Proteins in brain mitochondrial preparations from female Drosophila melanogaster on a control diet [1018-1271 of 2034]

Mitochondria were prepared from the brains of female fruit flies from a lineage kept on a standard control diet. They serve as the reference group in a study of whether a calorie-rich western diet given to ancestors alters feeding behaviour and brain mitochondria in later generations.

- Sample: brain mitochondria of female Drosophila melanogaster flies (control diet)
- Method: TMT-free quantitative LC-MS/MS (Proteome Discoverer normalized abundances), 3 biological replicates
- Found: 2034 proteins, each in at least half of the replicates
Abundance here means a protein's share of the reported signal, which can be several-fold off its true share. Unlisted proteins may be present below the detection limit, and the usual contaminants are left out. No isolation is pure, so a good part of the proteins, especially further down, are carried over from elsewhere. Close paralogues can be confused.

symbol,protein name,amount (ppm)
Wdr37,WD repeat-containing protein 37,92
CC4,LD36501p,92
mod,DNA-binding protein modulo,91
RpL37A,Large ribosomal subunit protein eL43,91
HemK1,"HemK methyltransferase 1, isoform A",91
vkg,"Viking, isoform A",91
Manf,Mesencephalic astrocyte-derived neurotrophic factor homolog,91
Cpr49Ae,Cuticular protein 49Ae,91
GstT1,Glutathione S transferase T1,91
LBR,Lamin-B receptor,90
Dmel\CG8003,LD35289p,90
Marc,FI02892p,90
Sar1,small monomeric GTPase,89
Cpr64Ad,Cuticular protein 64Ad,89
Dmel\CG12926,FI02944p,89
Agpat3,"1-Acylglycerol-3-phosphate O-acyltransferase 3, isoform E",89
rhea,"Rhea, isoform B",89
bt,"Bent, isoform F",89
Nrt,Neurotactin,89
mahe,RNA helicase,89
Rpn12,26S proteasome non-ATPase regulatory subunit 8,89
ergic53,"Ergic53, isoform A",89
pain,Transient receptor potential cation channel protein painless,88
ITP,"Ion transport peptide, isoform C",88
Fife,isoform D,88
eIF3l,Eukaryotic translation initiation factor 3 subunit L,88
Dmel\CG14961,Uncharacterized protein,88
Obp56a,General odorant-binding protein 56a,87
PPO2,Phenoloxidase 2,87
EbpIII,Ejaculatory bulb-specific protein 3,87
EndoGI,"Endonuclease G inhibitor, isoform A",87
SmD1,Probable small nuclear ribonucleoprotein Sm D1,86
HisRS,Histidine--tRNA ligase,86
Dmel\CG6028,GH23390p,86
Fbp2,Fat body protein 2,86
Vps4,Vesicle-fusing ATPase,86
arm,Armadillo segment polarity protein,86
CAH7,Carbonic anhydrase,86
BcDNA:RH70879,GEO08457p1,86
Cds,"Phosphatidate cytidylyltransferase, photoreceptor-specific",86
nolo,"No long nerve cord, isoform C",86
Dmel\CG17816,Nuclear protein MDM1,85
Tep4,"Thioester-containing protein 4, isoform C",85
WASp,RE12101p,85
Fkbp39,39 kDa FK506-binding nuclear protein,84
Dmel\CG32225,Lysosome-associated membrane glycoprotein 2-like luminal domain-containing protein,84
Ist1,IST1 homolog,84
Dmel\CG5903,MICOS complex subunit,84
CG17277,"Uncharacterized protein, isoform D",84
eff,Ubiquitin-conjugating enzyme E2-17 kDa,84
Pex19,Peroxin-19,83
CIAPIN1,Anamorsin homolog,83
Ssb-c31a,RNA polymerase II transcriptional coactivator,83
unc-13,"Unc-13, isoform E",83
Ipp,Inositol polyphosphate 1-phosphatase,82
Fbp1,Fat-body protein 1,82
CG9231,UPF0389 protein CG9231,82
Obp56d,General odorant-binding protein 56d,82
SmE,Probable small nuclear ribonucleoprotein E,82
Syn2,FI16515p1,82
Arpc4,Actin-related protein 2/3 complex subunit 4,82
Srp54,LD29830p,82
bcn92,LYR motif-containing protein 4 homolog,82
lva,Protein lava lamp,81
Dmel\CG2258,LD35927p,81
dally,Division abnormally delayed protein,81
MAP1A,Methionine aminopeptidase,81
Dmel\CG9917,FI17510p1,81
Ndg,Nidogen,81
HmgZ,High mobility group protein Z,81
RpL34b,60S ribosomal protein L34,81
atilla,"Atilla, isoform B",81
Tapdelta,Signal sequence receptor subunit delta,80
Lon,"Lon protease homolog, mitochondrial",80
Dmel\CG4849,116 kDa U5 small nuclear ribonucleoprotein component,80
gw,Protein Gawky,80
BcDNA:RE36920,Heat shock factor-binding protein 1,80
EG:9D2.2,"Uncharacterized protein, isoform G",80
RpL24,Large ribosomal subunit protein eL24,79
SC35,LD32469p,79
dHspB8,LD37169p,79
Cyp9f2,Probable cytochrome P450 9f2,79
bai,Transmembrane emp24 domain-containing protein bai,79
ClpX,"Caseinolytic protease chaperone subunit, isoform C",78
Ugt35B1,UDP-glucuronosyltransferase,78
Mfe2,Peroxisomal multifunctional enzyme type 2,78
Spase25,Signal peptidase complex subunit 2,78
Adss,Adenylosuccinate synthetase,78
Gss2,Glutathione synthetase,77
CHKov1,CHK domain ov1,77
Vps60,Charged multivesicular body protein 5,77
lolal,Longitudinals lacking protein-like,77
Cont,Contactin,76
Cpr64Ab,Cuticular protein 64Ab,76
Dmel\CG1909,GH22690p,76
Dmel\CG8149,LD31448p,76
Aldh-III,"Aldehyde dehydrogenase type III, isoform Q",76
Syx7,LD23667p,76
Acn,"Acinus, isoform A",76
Abi,"Abelson interacting protein, isoform D",75
janA,Sex-regulated protein janus-A,75
Ak3,"GTP:AMP phosphotransferase, mitochondrial",75
Dmel\CG7888,"Uncharacterized protein, isoform B",75
beta-PheRS,Phenylalanine--tRNA ligase beta subunit,75
eIF1,Eukaryotic translation initiation factor eIF1,75
CG15359,GH27779p,75
Dmel\CG5149,MTOR-associated protein MEAK7,75
Calx,"Na/Ca-exchange protein, isoform G",74
Grx3,LD40224p,74
sls,Titin,74
Dmel\CG9257,Malectin domain-containing protein,74
GluClalpha,isoform J,74
CG40498-RF,FI20903p1,74
l(2)gl,Lethal(2) giant larvae protein,74
Fib,rRNA 2'-O-methyltransferase fibrillarin,73
Capr,Caprin homolog,73
Tim8,Mitochondrial import inner membrane translocase subunit Tim8,73
Dyb,"Dystrobrevin, isoform F",73
CG5822,LP22840p,73
Dmel\CG12024,GH08896p,72
sea,Citrate transport protein,72
gammaSnap2,Gamma-soluble NSF attachment protein,72
Frq1,Frequenin-1,72
La,La protein homolog,72
STUB1,Carboxy terminus of Hsp70-interacting protein,72
OtopLc,Proton channel OtopLc,71
Nup358,E3 SUMO-protein ligase RanBP2,71
Dlic,Dynein light intermediate chain,71
AnxB10,Annexin B10,71
AnxB11,Annexin B11,71
Dmel\CG6707,"Phosphatidylinositol-4,5-bisphosphate 4-phosphatase",71
Prosap,LD13733p,71
Pal2,Peptidyl-alpha-hydroxyglycine alpha-amidating lyase 2,71
Coa7,Cytochrome c oxidase assembly factor 7 homolog,71
ND-B18,NADH dehydrogenase [ubiquinone] 1 beta subcomplex subunit 7,70
Pfdn4,Probable prefoldin subunit 4,70
ScpX,Non-specific lipid-transfer protein,70
alpha-Est7,Carboxylic ester hydrolase,70
Dmel\CG13907,GH22266p,70
Dmel\CG30158,FI21445p1,70
CG3760,Protein CDV3 homolog,70
Sf3b2,LD45152p,70
CG7639,SAM50-like protein CG7639,70
Scamp,Secretory carrier-associated membrane protein,70
crhbp,IP18706p,70
Dys,"Dystrophin, isoform B",70
Ac3,Adenylate cyclase type 3,70
Nedd8,Ubiquitin-like protein NEDD8,70
amon,Neuroendocrine convertase 2,69
sdt,"Stardust, isoform G",69
Dmel\CG9344,U6 snRNA-associated Sm-like protein LSm6,69
Zasp66,HL08110p,69
numb,Protein numb,69
Nt5a,5'-nucleotidase domain-containing protein 1,69
bumpel,Brother of rumpel,69
Fas3,FI17828p1,69
Ccdc6,LD23434p,69
Sfxn2,Sideroflexin-2,68
CG1552,Uncharacterized protein CG1552,68
epsilonCOP,Coatomer subunit epsilon,68
mEFG1,"Elongation factor G, mitochondrial",68
NdufA3,NADH dehydrogenase [ubiquinone] 1 alpha subcomplex subunit 3,68
AGBE,"1,4-alpha-glucan branching enzyme",68
BcDNA:SD01241,FI14214p,67
Sec22,"Secretory 22, isoform B",67
HDAC6,"Histone deacetylase 6, isoform G",67
GlyT,Transporter,67
KrT95D,"Krueppel target at 95D, isoform A",67
Spn,"Spinophilin, isoform S",67
mor,Brahma associated protein 155 kDa,67
krz,Kurtz arrestin,67
orb2,"Orb2, isoform J",67
Rpn13,Proteasomal ubiquitin receptor ADRM1 homolog,67
Dmel\CG14434,"Uncharacterized protein, isoform C",66
Dmel\CG2004,LD10016p,66
CG11005,Trichohyalin,66
Mp20,Muscle-specific protein 20,66
MCTS1,Malignant T-cell-amplified sequence 1 homolog,66
13506,FI23916p1,65
Cortactin,isoform A,65
Epac,"Exchange protein directly activated by cAMP, isoform E",65
Scot,"Succinyl-CoA:3-ketoacid-coenzyme A transferase, mitochondrial",64
Mtl,AT17867p,64
rdgC,Serine/threonine-protein phosphatase with EF-hands,64
Prp6,PRP6 homolog,64
Dmel\CG11857,"Uncharacterized protein, isoform C",64
AGO1,"Argonaute-1, isoform A",64
Cp190,Centrosome-associated zinc finger protein Cp190,64
GM130,Golgi matrix protein 130 kD,63
Rab3-GEF,MAP kinase-activating death domain protein,63
nst,Phosphoacetylglucosamine mutase,63
Tdh,"L-threonine 3-dehydrogenase, mitochondrial",63
Dmel\CG8613,RE10908p,63
Arp2,Actin-related protein 2,63
Snx1,FI18122p1,63
PRL-1,PRL-1 phosphatase,62
cpa,F-actin-capping protein subunit alpha,62
retinin,Retinin,62
Dmel\CG31548,Ketoreductase domain-containing protein,62
Ttd14,"TRPL translocation defect 14, isoform C",61
Dmel\CG14715,Peptidylprolyl isomerase,61
Cpsf6,Cleavage and polyadenylation specificity factor subunit 6,61
EMC8-9,ER membrane protein complex subunit 8/9 homolog,61
vimar,GTPase-GDP dissociation stimulator vimar,61
Pect,ethanolamine-phosphate cytidylyltransferase,61
colt,Congested-like trachea protein,61
BcDNA:GH04922,"Uncharacterized protein, isoform A",61
Cdc37,Hsp90 co-chaperone Cdc37,61
CG9059,Venom dipeptidyl peptidase 4,61
CAP,isoform X,61
Src42A,Tyrosine-protein kinase Src42A,61
CG13256,GH12701p,61
Atx2,Ataxin-2 homolog,60
Chro,isoform A,60
Gnpda,Glucosamine-6-phosphate deaminase,60
GCS2beta,Glucosidase 2 subunit beta,60
GstD9,"Glutathione S transferase D9, isoform A",60
bur,Glutamine amidotransferase,60
chb,CLIP-associating protein,60
Dh44,"Diuretic hormone 44, isoform A",59
Lpin,Phosphatidate phosphatase,59
Uck,Uridine kinase,59
Glys,Glycogen [starch] synthase,59
mRpS6,Small ribosomal subunit protein bS6m,59
Acsf2,"Medium-chain acyl-CoA ligase ACSF2, mitochondrial",59
nocte,LP18708p,59
Ccp84Ag,Ccp84Ag,59
CG14261,"Uncharacterized protein, isoform G",59
Mi-2,isoform B,59
Dmel\CG10062,FXNA-like protease,58
Vta1,Vacuolar protein sorting-associated protein VTA1 homolog,58
Dmel\CG5958,MIP26555p1,58
CG31063,Uridine diphosphate glucose pyrophosphatase NUDT14,58
aay,Phosphoserine phosphatase,58
Fatp1,"Fatty acid transport protein 1, isoform F",58
Vps35,Vacuolar protein sorting-associated protein 35,58
glob1,GEO09476p1,58
beta'COP,Coatomer subunit beta',57
CD98hc,"CD98 heavy chain, isoform G",57
Atpalpha,Sodium/potassium-transporting ATPase subunit alpha,57
Mcr,LD23292p,57
Karybeta3,FI07923p,57
Vha100-2,V-type proton ATPase subunit a,57
CG32543,"Uncharacterized protein, isoform A",57
Dmel\CG1236,Glyoxylate reductase/hydroxypyruvate reductase,56
Pi4KIIIalpha,"Phosphatidylinositol 4-kinase III alpha, isoform D",56
eRF1,Eukaryotic peptide chain release factor subunit 1,56
rept,RuvB-like helicase 2,56
MetRS,"Methionine--tRNA ligase, cytoplasmic",56
VGlut,"Vesicular glutamate transporter, isoform A",56
Creld,RE58433p,56
Dmel\CG3638,Protein tweety homolog,56
Cyp6g1,Cytochrome P450 6g1,55
Srp68,Signal recognition particle subunit SRP68,55